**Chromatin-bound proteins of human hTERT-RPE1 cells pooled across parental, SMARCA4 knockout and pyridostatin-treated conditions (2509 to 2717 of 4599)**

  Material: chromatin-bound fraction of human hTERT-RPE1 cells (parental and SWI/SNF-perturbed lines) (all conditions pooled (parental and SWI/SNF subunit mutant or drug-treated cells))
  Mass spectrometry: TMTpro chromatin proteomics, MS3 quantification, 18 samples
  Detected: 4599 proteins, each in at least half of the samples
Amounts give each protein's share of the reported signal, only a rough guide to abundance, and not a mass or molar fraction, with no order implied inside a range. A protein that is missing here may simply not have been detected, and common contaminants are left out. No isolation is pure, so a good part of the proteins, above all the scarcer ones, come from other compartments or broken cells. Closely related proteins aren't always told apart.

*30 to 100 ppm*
Symbol	Protein
AAK1	AP2-associated protein kinase 1
ABCB7	Iron-sulfur clusters transporter ABCB7, mitochondrial
ACTBL2	Beta-actin-like protein 2
ACTR8	Actin-related protein 8
AK3	GTP:AMP phosphotransferase AK3, mitochondrial
AKAP1	A-kinase anchor protein 1, mitochondrial
ALDH1B1	Aldehyde dehydrogenase X, mitochondrial
ALG8	Dolichyl pyrophosphate Glc1Man9GlcNAc2 alpha-1,3-glucosyltransferase
ANKRD1	Ankyrin repeat domain-containing protein 1
ANKRD11	Ankyrin repeat domain-containing protein 11
ARHGEF12	Rho guanine nucleotide exchange factor 12
ARL6IP6	ADP-ribosylation factor-like protein 6-interacting protein 6
ARPP19	cAMP-regulated phosphoprotein 19
ASH1L	Histone-lysine N-methyltransferase ASH1L
ATP11B	Phospholipid-transporting ATPase IF
ATP1B3	Sodium/potassium-transporting ATPase subunit beta-3
ATP5IF1	ATPase inhibitor, mitochondrial
ATP6V0A2	V-type proton ATPase 116 kDa subunit a 2
AURKA	Aurora kinase A
BUD13	BUD13 homolog
BZW1	eIF5-mimic protein 2
C1GALT1	Glycoprotein-N-acetylgalactosamine 3-beta-galactosyltransferase 1
CALCOCO1	Calcium-binding and coiled-coil domain-containing protein 1
CCDC124	Coiled-coil domain-containing protein 124
CCDC127	Coiled-coil domain-containing protein 127
CCDC59	Thyroid transcription factor 1-associated protein 26
CCDC71	Coiled-coil domain-containing protein 71
CCDC85C	Coiled-coil domain-containing protein 85C
CCDC9	Coiled-coil domain-containing protein 9
CCNL2	Cyclin-L2
CENPT	Centromere protein T
CENPV	Centromere protein V
CETN2	Centrin-2
CHMP1A	Charged multivesicular body protein 1a
CHMP2A	Charged multivesicular body protein 2a
CHMP4B	Charged multivesicular body protein 4b
CLPP	ATP-dependent Clp protease proteolytic subunit, mitochondrial
CLUH	Clustered mitochondria protein homolog
CMTR1	Cap-specific mRNA (nucleoside-2'-O-)-methyltransferase 1
COPS7A	COP9 signalosome complex subunit 7a
CORO1A	Coronin-1A
CPM	Carboxypeptidase M
CRKL	Crk-like protein
CTSA	Lysosomal protective protein
CYP51A1	Lanosterol 14-alpha demethylase
DDRGK1	DDRGK domain-containing protein 1
DHRS7B	Dehydrogenase/reductase SDR family member 7B
DNMT3A	DNA (cytosine-5)-methyltransferase 3A
DSEL	Dermatan-sulfate epimerase-like protein
DTX3L	E3 ubiquitin-protein ligase DTX3L
DTYMK	Thymidylate kinase
DUSP3	Dual specificity protein phosphatase 3
ECH1	Delta(3,5)-Delta(2,4)-dienoyl-CoA isomerase, mitochondrial
EDC4	Enhancer of mRNA-decapping protein 4
EIF2B2	Translation initiation factor eIF2B subunit beta
EMC3	ER membrane protein complex subunit 3
ENSA	Alpha-endosulfine
EPC2	Enhancer of polycomb homolog 2
ERGIC2	Endoplasmic reticulum-Golgi intermediate compartment protein 2
FADS2	Acyl-CoA 6-desaturase
FAM3C	Protein FAM3C
FBXL18	F-box/LRR-repeat protein 18
FGD4	FYVE, RhoGEF and PH domain-containing protein 4
FH	Fumarate hydratase, mitochondrial
FNBP4	Formin-binding protein 4
FOSL2	Fos-related antigen 2
GNAQ	Guanine nucleotide-binding protein G(q) subunit alpha
GORASP2	Golgi reassembly-stacking protein 2
GPRC5A	Retinoic acid-induced protein 3
GTF2E2	Transcription initiation factor IIE subunit beta
HDAC1	Histone deacetylase 1
HELZ2	3'-5' exoribonuclease HELZ2
HSD17B12	Very-long-chain 3-oxoacyl-CoA reductase
HUWE1	E3 ubiquitin-protein ligase HUWE1
IDH3B	Isocitrate dehydrogenase [NAD] subunit beta, mitochondrial
IFIT5	Interferon-induced protein with tetratricopeptide repeats 5
IL6ST	Interleukin-6 receptor subunit beta
IST1	IST1 homolog
KAT5	Histone acetyltransferase KAT5
KAT7	Histone acetyltransferase KAT7
KDM6A	Lysine-specific demethylase 6A
KEAP1	Kelch-like ECH-associated protein 1
KLC2	Kinesin light chain 2
KMT2B	Histone-lysine N-methyltransferase 2B
KMT2C	Histone-lysine N-methyltransferase 2C
KMT2D	Histone-lysine N-methyltransferase 2D
LIMD1	LIM domain-containing protein 1
LRPAP1	Alpha-2-macroglobulin receptor-associated protein
LSM14A	Protein LSM14 homolog A
LSS	Lanosterol synthase
LTN1	E3 ubiquitin-protein ligase listerin
MACO1	Macoilin
MBIP	MAP3K12-binding inhibitory protein 1
MBOAT2	Membrane-bound glycerophospholipid O-acyltransferase 2
MDH1	Malate dehydrogenase, cytoplasmic
MED10	Mediator of RNA polymerase II transcription subunit 10
MED8	Mediator of RNA polymerase II transcription subunit 8
METAP2	Methionine aminopeptidase 2
MGST3	Glutathione S-transferase 3, mitochondrial
MIDEAS	Mitotic deacetylase-associated SANT domain protein
MIER2	Mesoderm induction early response protein 2
MLLT10	Protein AF-10
MRPL20	Large ribosomal subunit protein bL20m
MRPL24	Large ribosomal subunit protein uL24m
MRPL57	Large ribosomal subunit protein mL63
MRPS2	Small ribosomal subunit protein uS2m
MRS2	Magnesium transporter MRS2 homolog, mitochondrial
MTA3	Metastasis-associated protein MTA3
MTG1	Mitochondrial ribosome-associated GTPase 1
MYL12B	Myosin regulatory light chain 12B
NBN	Nibrin
NDUFS6	NADH dehydrogenase [ubiquinone] iron-sulfur protein 6, mitochondrial
NIPA2	Magnesium transporter NIPA2
NRF1	Nuclear respiratory factor 1
NSDHL	Sterol-4-alpha-carboxylate 3-dehydrogenase, decarboxylating
NT5C3A	Cytosolic 5'-nucleotidase 3A
OAS3	2'-5'-oligoadenylate synthase 3
OSBPL5	Oxysterol-binding protein-related protein 5
PACS1	Phosphofurin acidic cluster sorting protein 1
PARP4	Protein mono-ADP-ribosyltransferase PARP4
PAX6	Paired box protein Pax-6
PELO	Protein pelota homolog
PI4KA	Phosphatidylinositol 4-kinase alpha
PIGH	Phosphatidylinositol N-acetylglucosaminyltransferase subunit H
PIGK	GPI-anchor transamidase
PIGQ	Phosphatidylinositol N-acetylglucosaminyltransferase subunit Q
PIK3C2A	Phosphatidylinositol 4-phosphate 3-kinase C2 domain-containing subunit alpha
PITPNB	Phosphatidylinositol transfer protein beta isoform
POLR1D	DNA-directed RNA polymerases I and III subunit RPAC2
POLR2E	DNA-directed RNA polymerases I, II, and III subunit RPABC1
POLRMT	DNA-directed RNA polymerase, mitochondrial
POMT2	Protein O-mannosyl-transferase 2
PON2	Serum paraoxonase/arylesterase 2
POR	NADPH--cytochrome P450 reductase
PPP1R13L	RelA-associated inhibitor
PPP2CB	Serine/threonine-protein phosphatase 2A catalytic subunit beta isoform
PPP2R5E	Serine/threonine-protein phosphatase 2A 56 kDa regulatory subunit epsilon isoform
PRDX6	Peroxiredoxin-6
PRKAR2A	cAMP-dependent protein kinase type II-alpha regulatory subunit
PROCR	Endothelial protein C receptor
PRSS23	Serine protease 23
PSMA6	Proteasome subunit alpha type-6
PSMB4	Proteasome subunit beta type-4
PSMG2	Proteasome assembly chaperone 2
PTP4A2	Protein tyrosine phosphatase type IVA 2
PURA	Transcriptional activator protein Pur-alpha
RAB14	Ras-related protein Rab-14
RAB1B	Ras-related protein Rab-1B
RANBP1	Ran-specific GTPase-activating protein
RBM22	Pre-mRNA-splicing factor RBM22
RCN1	Reticulocalbin-1
RELA	Transcription factor p65
REST	RE1-silencing transcription factor
RGS20	Regulator of G-protein signaling 20
RHEB	GTP-binding protein Rheb
RNF149	E3 ubiquitin-protein ligase RNF149
RSU1	Ras suppressor protein 1
RYBP	RING1 and YY1-binding protein
SCAMP1	Secretory carrier-associated membrane protein 1
SCYL1	N-terminal kinase-like protein
SCYL2	SCY1-like protein 2
SDC1	Syndecan-1
SFXN2	Sideroflexin-2
SH3BGRL3	SH3 domain-binding glutamic acid-rich-like protein 3
SIX4	Homeobox protein SIX4
SLC16A1	Monocarboxylate transporter 1
SLC1A4	Neutral amino acid transporter A
SLC35F2	Solute carrier family 35 member F2
SLC5A3	Sodium/myo-inositol cotransporter
SLF2	SMC5-SMC6 complex localization factor protein 2
SMURF2	E3 ubiquitin-protein ligase SMURF2
SNX3	Sorting nexin-3
SRC	Proto-oncogene tyrosine-protein kinase Src
SRSF2	Serine/arginine-rich splicing factor 2
SSBP1	Single-stranded DNA-binding protein, mitochondrial
STMN1	Stathmin
STX5	Syntaxin-5
SUCLG2	Succinate--CoA ligase [GDP-forming] subunit beta, mitochondrial
TAF5L	TAF5-like RNA polymerase II p300/CBP-associated factor-associated factor 65 kDa subunit 5L
TALDO1	Transaldolase
TBC1D10B	TBC1 domain family member 10B
TBC1D2	TBC1 domain family member 2A
TCF12	Transcription factor 12
TFAP4	Transcription factor AP-4
TGFB2	Transforming growth factor beta-2 proprotein
TGFBR2	TGF-beta receptor type-2
TIMM17B	Mitochondrial import inner membrane translocase subunit Tim17-B
TMED4	Transmembrane emp24 domain-containing protein 4
TMEM120A	Transmembrane protein 120A
TMX4	Thioredoxin-related transmembrane protein 4
TPP1	Tripeptidyl-peptidase 1
TRA2A	Transformer-2 protein homolog alpha
TRAM1	Translocating chain-associated membrane protein 1
TRIP6	Thyroid receptor-interacting protein 6
UQCRB	Cytochrome b-c1 complex subunit 7
USP48	Ubiquitin carboxyl-terminal hydrolase 48
UXS1	UDP-glucuronic acid decarboxylase 1
VAC14	Protein VAC14 homolog
VPS33B	Vacuolar protein sorting-associated protein 33B
VPS39	Vam6/Vps39-like protein
WARS1	Tryptophan--tRNA ligase, cytoplasmic
WDR55	WD repeat-containing protein 55
YIPF4	Protein YIPF4
YWHAB	14-3-3 protein beta/alpha
YWHAH	14-3-3 protein eta
ZDHHC5	Palmitoyltransferase ZDHHC5
ZNF185	Zinc finger protein 185
ZNF451	E3 SUMO-protein ligase ZNF451
ZNF622	Cytoplasmic 60S subunit biogenesis factor ZNF622